ddhd2 (DDHD domain containing 2), Danio rerio [ENSDARP00000103209]

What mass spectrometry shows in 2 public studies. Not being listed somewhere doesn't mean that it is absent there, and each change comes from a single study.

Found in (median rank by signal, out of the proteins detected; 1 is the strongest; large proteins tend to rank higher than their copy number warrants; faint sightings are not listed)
gastrointestinal tract	#1200 of 1700 (1 study)
ventricle	#2800 of 5000 (1 study)
atrium	#3100 of 5300 (1 study)